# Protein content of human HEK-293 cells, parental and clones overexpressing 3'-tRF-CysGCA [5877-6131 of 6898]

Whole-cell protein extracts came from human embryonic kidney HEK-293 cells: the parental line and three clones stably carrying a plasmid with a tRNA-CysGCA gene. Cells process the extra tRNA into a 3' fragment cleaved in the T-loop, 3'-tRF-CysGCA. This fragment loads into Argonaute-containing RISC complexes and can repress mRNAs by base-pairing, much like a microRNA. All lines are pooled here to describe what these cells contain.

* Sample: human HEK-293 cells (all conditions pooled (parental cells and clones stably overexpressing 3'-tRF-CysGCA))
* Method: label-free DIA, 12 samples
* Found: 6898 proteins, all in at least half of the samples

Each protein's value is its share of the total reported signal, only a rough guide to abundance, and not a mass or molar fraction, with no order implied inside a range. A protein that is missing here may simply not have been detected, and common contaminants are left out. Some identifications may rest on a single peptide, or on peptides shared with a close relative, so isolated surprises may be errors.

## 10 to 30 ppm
Gene,Accession,Protein name
ABL2,P42684,Tyrosine-protein kinase ABL2
ACSF3,Q4G176,"Malonate--CoA ligase ACSF3, mitochondrial"
ADAM15,Q13444,Disintegrin and metalloproteinase domain-containing protein 15
ADAM17,P78536,Disintegrin and metalloproteinase domain-containing protein 17
AEBP2,Q6ZN18,Zinc finger protein AEBP2
AIRIM,Q9NX04,AFG2-interacting ribosome maturation factor
ANKRD40,Q6AI12,Ankyrin repeat domain-containing protein 40
AP4M1,O00189,AP-4 complex subunit mu-1
AP5Z1,O43299,AP-5 complex subunit zeta-1
ARHGEF6,Q15052,Rho guanine nucleotide exchange factor 6
ARNT,P27540,Aryl hydrocarbon receptor nuclear translocator
ARV1,Q9H2C2,Protein ARV1
ASAP2,O43150,"Arf-GAP with SH3 domain, ANK repeat and PH domain-containing protein 2"
ASCL4,Q6XD76,Achaete-scute homolog 4
ATP11B,Q9Y2G3,Phospholipid-transporting ATPase IF
BANP,Q8N9N5,Protein BANP
BCL2L12,Q9HB09,Bcl-2-like protein 12
BIRC2/BIRC3,Q13490,Baculoviral IAP repeat-containing protein 2
BLOC1S2,Q6QNY1,Biogenesis of lysosome-related organelles complex 1 subunit 2
BMP2K,Q9NSY1,BMP-2-inducible protein kinase
BRPF1,P55201,Peregrin
C16orf87,Q6PH81,UPF0547 protein C16orf87
C1orf174,Q8IYL3,UPF0688 protein C1orf174
C2orf69,Q8N8R5,Mitochondrial protein C2orf69
CAMK1D,Q8IU85,Calcium/calmodulin-dependent protein kinase type 1D
CASKIN2,Q8WXE0,Caskin-2
CASTOR2/CASTOR1,A6NHX0,Cytosolic arginine sensor for mTORC1 subunit 2
CCDC117,Q8IWD4,Coiled-coil domain-containing protein 117
CCNC,P24863,Cyclin-C
CCNY,Q8ND76,Cyclin-Y
CD99L2,Q8TCZ2,CD99 antigen-like protein 2
CDCA8,Q53HL2,Borealin
CDIN1,Q9Y2V0,CDAN1-interacting nuclease 1
CEP192,Q8TEP8,Centrosomal protein of 192 kDa
CETN2,P41208,Centrin-2
CHKA,P35790,Choline kinase alpha
CHURC1,Q8WUH1,Protein Churchill
CLU,P10909,Clusterin
COL14A1,Q05707,Collagen alpha-1(XIV) chain
COX14,Q96I36,Cytochrome c oxidase assembly protein COX14
CPTP,Q5TA50,Ceramide-1-phosphate transfer protein
CWC25,Q9NXE8,Pre-mRNA-splicing factor CWC25 homolog
CXorf38,Q8TB03,Uncharacterized protein CXorf38
CYLD,Q9NQC7,Ubiquitin carboxyl-terminal hydrolase CYLD
CYP2S1,Q96SQ9,Cytochrome P450 2S1
DCAF6,Q58WW2,DDB1- and CUL4-associated factor 6
DENND11,A4D1U4,DENN domain-containing protein 11
DENND6A,Q8IWF6,Protein DENND6A
DERPC,P0CG12,Decreased expression in renal and prostate cancer protein
DESI2,Q9BSY9,Deubiquitinase DESI2
DFFB,O76075,DNA fragmentation factor subunit beta
DHX32,Q7L7V1,Putative pre-mRNA-splicing factor ATP-dependent RNA helicase DHX32
DIS3L2,Q8IYB7,DIS3-like exonuclease 2
DMXL2,Q8TDJ6,DmX-like protein 2
DNAJC30,Q96LL9,"DnaJ homolog subfamily C member 30, mitochondrial"
DNMT3B/DNMT3A,Q9UBC3,DNA (cytosine-5)-methyltransferase 3B
DPH7,Q9BTV6,Diphthine methyltransferase
DTWD2,Q8NBA8,tRNA-uridine aminocarboxypropyltransferase 2
EMSY,Q7Z589,BRCA2-interacting transcriptional repressor EMSY
EOGT,Q5NDL2,EGF domain-specific O-linked N-acetylglucosamine transferase
EP400,Q96L91,E1A-binding protein p400
EPHB4/EPHA8/EPHA5,P54760,Ephrin type-B receptor 4
ERCC1,P07992,DNA excision repair protein ERCC-1
F2R,P25116,Proteinase-activated receptor 1
FADD,Q13158,FAS-associated death domain protein
FAM76A,Q8TAV0,Protein FAM76A
FAM76B,Q5HYJ3,Protein FAM76B
FBLN1,P23142,Fibulin-1
FBXW11,Q9UKB1,F-box/WD repeat-containing protein 11
FEZ2,Q9UHY8,Fasciculation and elongation protein zeta-2
FIRRM,Q9NSG2,FIGNL1-interacting regulator of recombination and mitosis
FMNL3/FMNL2,Q8IVF7,Formin-like protein 3
GAB1,Q13480,GRB2-associated-binding protein 1
GALT,P07902,Galactose-1-phosphate uridylyltransferase
GGNBP2,Q9H3C7,Gametogenetin-binding protein 2
GRIP1,Q9Y3R0,Glutamate receptor-interacting protein 1
GSTCD,Q8NEC7,Glutathione S-transferase C-terminal domain-containing protein
H2AC18/H2AC20,Q6FI13,Histone H2A type 2-A
HMGXB4,Q9UGU5,HMG domain-containing protein 4
HS3ST1,O14792,Heparan sulfate glucosamine 3-O-sulfotransferase 1
ICE2,Q659A1,Little elongation complex subunit 2
ITPKB,P27987,Inositol-trisphosphate 3-kinase B
JAK1,P23458,Tyrosine-protein kinase JAK1
JPH1,Q9HDC5,Junctophilin-1
KCMF1,Q9P0J7,E3 ubiquitin-protein ligase KCMF1
KIFAP3,Q92845,Kinesin-associated protein 3
KLHDC3,Q9BQ90,Kelch domain-containing protein 3
KPTN,Q9Y664,KICSTOR complex protein kaptin
LEPROT,O15243,Leptin receptor gene-related protein
LIPT2,A6NK58,"Octanoyl-[acyl-carrier-protein]:protein N-octanoyltransferase LIPT2, mitochondrial"
LRR1,Q96L50,Leucine-rich repeat protein 1
LRRC8A,Q8IWT6,Volume-regulated anion channel subunit LRRC8A
MAF1,Q9H063,Repressor of RNA polymerase III transcription MAF1 homolog
MAGED1,Q9Y5V3,Melanoma-associated antigen D1
MAN2B2,Q9Y2E5,Epididymis-specific alpha-mannosidase
MAPK12,P53778,Mitogen-activated protein kinase 12
MAPK8,P45983,Mitogen-activated protein kinase 8
MBD1,Q9UIS9,Methyl-CpG-binding domain protein 1
METTL25,Q8N6Q8,Probable methyltransferase-like protein 25
METTL5,Q9NRN9,rRNA N(6)-adenosine-methyltransferase METTL5
MFAP3,P55082,Microfibril-associated glycoprotein 3
MIB1,Q86YT6,E3 ubiquitin-protein ligase MIB1
MPC1,Q9Y5U8,Mitochondrial pyruvate carrier 1
MTHFR,P42898,Methylenetetrahydrofolate reductase (NADPH)
MYCBP2,O75592,E3 ubiquitin-protein ligase MYCBP2
MYO9B,Q13459,Unconventional myosin-IXb
MYOCD/MRTFB/MRTFA,Q8IZQ8,Myocardin
NADK,O95544,NAD kinase
NDE1,Q9NXR1,Nuclear distribution protein nudE homolog 1
NEK1,Q96PY6,Serine/threonine-protein kinase Nek1
NFKBIL1,Q9UBC1,NF-kappa-B inhibitor-like protein 1
NID1,P14543,Nidogen-1
NOVA1,P51513,RNA-binding protein Nova-1
NQO1,P15559,NAD(P)H dehydrogenase [quinone] 1
NR2C2,P49116,Nuclear receptor subfamily 2 group C member 2
OPTN,Q96CV9,Optineurin
OXSM,Q9NWU1,"3-oxoacyl-[acyl-carrier-protein] synthase, mitochondrial"
P2RX4,Q99571,P2X purinoceptor 4
PAG1,Q9NWQ8,Phosphoprotein associated with glycosphingolipid-enriched microdomains 1
PALD1,Q9ULE6,Paladin
PARP9,Q8IXQ6,Protein mono-ADP-ribosyltransferase PARP9
PARVB/PARVA,Q9HBI1,Beta-parvin
PASK,Q96RG2,PAS domain-containing serine/threonine-protein kinase
PCDHGB3/PCDHGA10/PCDHGA11/…,Q9Y5G1,Protocadherin gamma-B3
PCGF3,Q3KNV8,Polycomb group RING finger protein 3
PHRF1,Q9P1Y6,PHD and RING finger domain-containing protein 1
PICK1,Q9NRD5,PRKCA-binding protein
PIGX,Q8TBF5,"GPI alpha-1,4-mannosyltransferase I, stabilizing subunit"
PKHD1L1,Q86WI1,Fibrocystin-L
PKP4,Q99569,Plakophilin-4
PLEKHA1,Q9HB21,Pleckstrin homology domain-containing family A member 1
PLPP6,Q8IY26,Polyisoprenoid diphosphate/phosphate phosphohydrolase PLPP6
PLSCR3,Q9NRY6,Phospholipid scramblase 3
PMS1,P54277,PMS1 protein homolog 1
POMT2,Q9UKY4,Protein O-mannosyl-transferase 2
PPP1R14C,Q8TAE6,Protein phosphatase 1 regulatory subunit 14C
PRKG1,Q13976,cGMP-dependent protein kinase 1
PROSER1,Q86XN7,Proline and serine-rich protein 1
PTPRG,P23470,Receptor-type tyrosine-protein phosphatase gamma
RAD54B,Q9Y620,DNA repair and recombination protein RAD54B
RAET1G/ULBP2/RAET1L,Q6H3X3,UL-16 binding protein 5
RAP1GAP2,Q684P5,Rap1 GTPase-activating protein 2
RASEF,Q8IZ41,Ras and EF-hand domain-containing protein
RBM20,Q5T481,RNA-binding protein 20
RBMS2/RBMS1/RBMS3,Q15434,"RNA-binding motif, single-stranded-interacting protein 2"
RBP1,P09455,Retinol-binding protein 1
RBSN,Q9H1K0,Rabenosyn-5
RHBDD3,Q9Y3P4,Rhomboid domain-containing protein 3
RIPOR1,Q6ZS17,Rho family-interacting cell polarization regulator 1
RNF5,Q99942,E3 ubiquitin-protein ligase RNF5
RREB1,Q92766,Ras-responsive element-binding protein 1
SCD5,Q86SK9,Stearoyl-CoA desaturase 5
SDAD1,Q9NVU7,Protein SDA1 homolog
SDHAF1,A6NFY7,"Succinate dehydrogenase assembly factor 1, mitochondrial"
SEC14L1,Q92503,SEC14-like protein 1
SLC15A4,Q8N697,Solute carrier family 15 member 4
SLC16A7,O60669,Monocarboxylate transporter 2
SMIM8,Q96KF7,Small integral membrane protein 8
SNIP1,Q8TAD8,Smad nuclear-interacting protein 1
SNX15,Q9NRS6,Sorting nexin-15
SNX7,Q9UNH6,Sorting nexin-7
SOX3,P41225,Transcription factor SOX-3
SRSF8,Q9BRL6,Serine/arginine-rich splicing factor 8
TCEAL1,Q15170,Transcription elongation factor A protein-like 1
TGOLN2,O43493,Trans-Golgi network integral membrane protein 2
TLE5,Q08117,TLE family member 5
TMEM120A,Q9BXJ8,Transmembrane protein 120A
TMEM164,Q5U3C3,Transmembrane protein 164
TMEM245,Q9H330,Transmembrane protein 245
TMEM50A,O95807,Transmembrane protein 50A
TNIK,Q9UKE5,TRAF2 and NCK-interacting protein kinase
TRAPPC6A,O75865,Trafficking protein particle complex subunit 6A
TRIM2,Q9C040,Tripartite motif-containing protein 2
TTC9C,Q8N5M4,Tetratricopeptide repeat protein 9C
TUBGCP5,Q96RT8,Gamma-tubulin complex component 5
TWNK,Q96RR1,Twinkle mtDNA helicase
UBP1,Q9NZI7,Upstream-binding protein 1
USF1,P22415,Upstream stimulatory factor 1
UTP20,O75691,Small subunit processome component 20 homolog
WDR59,Q6PJI9,GATOR2 complex protein WDR59
WDR73,Q6P4I2,Integrator complex assembly factor WDR73
ZDHHC4,Q9NPG8,Palmitoyltransferase ZDHHC4
ZFP14/ZNF30/ZFP30/…,Q9HCL3,Zinc finger protein 14 homolog
ZHX1,Q9UKY1,Zinc fingers and homeoboxes protein 1
ZNF444,Q8N0Y2,Zinc finger protein 444
ZNF658/ZFP62/ZKSCAN8/…,Q5TYW1,Zinc finger protein 658
ZNF703,Q9H7S9,Zinc finger protein 703

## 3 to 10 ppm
Gene,Accession,Protein
ADA,P00813,Adenosine deaminase
ARHGEF26,Q96DR7,Rho guanine nucleotide exchange factor 26
ASRGL1,Q7L266,Isoaspartyl peptidase/L-asparaginase
BCL10,O95999,B-cell lymphoma/leukemia 10
BTBD2,Q9BX70,BTB/POZ domain-containing protein 2
CCNDBP1,O95273,Cyclin-D1-binding protein 1
CDC6,Q99741,Cell division control protein 6 homolog
CDKN2C,P42773,Cyclin-dependent kinase 4 inhibitor C
CEP78,Q5JTW2,Centrosomal protein of 78 kDa
CLSPN,Q9HAW4,Claspin
CMTM8,Q8IZV2,CKLF-like MARVEL transmembrane domain-containing protein 8
COA1,Q9GZY4,Cytochrome c oxidase assembly factor 1 homolog
CTDNEP1,O95476,CTD nuclear envelope phosphatase 1
CTSL,P07711,Procathepsin L
DSC2,Q02487,Desmocollin-2
DXO,O77932,Decapping and exoribonuclease protein
DYM,Q7RTS9,Dymeclin
EGFR,P00533,Epidermal growth factor receptor
FBRS,Q9HAH7,Probable fibrosin-1
FKRP,Q9H9S5,Ribitol 5-phosphate transferase FKRP
GET1,O00258,Guided entry of tail-anchored proteins factor 1
HERC1,Q15751,Probable E3 ubiquitin-protein ligase HERC1
HIC2,Q96JB3,Hypermethylated in cancer 2 protein
HOXB9,P17482,Homeobox protein Hox-B9
ING4,Q9UNL4,Inhibitor of growth protein 4
INO80B,Q9C086,INO80 complex subunit B
KPNA5,O15131,Importin subunit alpha-6
LAMTOR4,Q0VGL1,Ragulator complex protein LAMTOR4
LYZ,P61626,Lysozyme C
MCOLN3,Q8TDD5,Mucolipin-3
METTL15,A6NJ78,12S rRNA N(4)-cytidine methyltransferase METTL15
MGAT1,P26572,"Alpha-1,3-mannosyl-glycoprotein 2-beta-N-acetylglucosaminyltransferase"
MICB,Q29980,MHC class I polypeptide-related sequence B
MPP7,Q5T2T1,MAGUK p55 subfamily member 7
MTMR12,Q9C0I1,Myotubularin-related protein 12
NAT1,P18440,Arylamine N-acetyltransferase 1
NCOA7,Q8NI08,Nuclear receptor coactivator 7
NHEJ1,Q9H9Q4,Non-homologous end-joining factor 1
NR2F6/NR2F2,P10588,Nuclear receptor subfamily 2 group F member 6
PHACTR2,O75167,Phosphatase and actin regulator 2
PLXNA3/PLXNA1,P51805,Plexin-A3
PLXNC1/PLXND1/PLXNB1/…,O60486,Plexin-C1
PPP1R13B,Q96KQ4,Apoptosis-stimulating of p53 protein 1
PRPF18,Q99633,Pre-mRNA-splicing factor 18
PSEN2,P49810,Presenilin-2
PTGIS,Q16647,Prostacyclin synthase
RAD9A,Q99638,Cell cycle checkpoint control protein RAD9A
RGS10,O43665,Regulator of G-protein signaling 10
RPF2,Q9H7B2,Ribosome production factor 2 homolog
SEPHS2,Q99611,"Selenide, water dikinase 2"
SLAIN1,Q8ND83,SLAIN motif-containing protein 1
SP2,Q02086,Transcription factor Sp2
TECPR2,O15040,Tectonin beta-propeller repeat-containing protein 2
TMEM69,Q5SWH9,Transmembrane protein 69
TOMM40L,Q969M1,Mitochondrial import receptor subunit TOM40B
TPRG1L,Q5T0D9,Tumor protein p63-regulated gene 1-like protein
TRAF3,Q13114,TNF receptor-associated factor 3
USF2,Q15853,Upstream stimulatory factor 2
USP3,Q9Y6I4,Ubiquitin carboxyl-terminal hydrolase 3
USP36,Q9P275,Ubiquitin carboxyl-terminal hydrolase 36
VAV2,P52735,Guanine nucleotide exchange factor VAV2
VEZF1,Q14119,Vascular endothelial zinc finger 1
WDTC1,Q8N5D0,WD and tetratricopeptide repeats protein 1
XYLT2,Q9H1B5,Xylosyltransferase 2
YOD1,Q5VVQ6,Ubiquitin thioesterase OTU1
YPEL5,P62699,Protein yippee-like 5
ZFHX3/ZFHX4,Q15911,Zinc finger homeobox protein 3
ZWINT,O95229,Outer kinetochore KNL1 complex subunit ZWINT